# appY – HTH-type transcriptional regulator AppY, Escherichia coli

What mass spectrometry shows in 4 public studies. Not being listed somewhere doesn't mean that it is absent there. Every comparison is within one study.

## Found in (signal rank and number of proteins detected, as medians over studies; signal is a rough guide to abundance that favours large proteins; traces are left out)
* cultured cells [no. 1700 of 2800 (1 study)]

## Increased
* Escherichia coli K-12 DH5α cells grown in M9LB medium; early stationary phase vs exponential phase: 2.5-fold (n=3)
* OOPS interphase (protein-RNA adducts) from UV-cross-linked Escherichia coli K-12 DH5α cells grown in M9LB medium; early stationary phase vs exponential phase: 2-fold (n=3)

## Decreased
* Escherichia coli K-12 MG1655 cells grown in MOPS glucose minimal medium; fur deletion vs wild type, anaerobic growth: 1.8-fold (n=3)
* Escherichia coli K-12 MG1655 cells grown in MOPS glucose minimal medium; fur deletion vs wild type, aerobic growth: 2.7-fold (n=3)
* Escherichia coli BW25113 cells grown in Mueller Hinton broth, stationary phase; tolC ybjP double deletion vs wild type, stationary phase: 2.2-fold (n=3)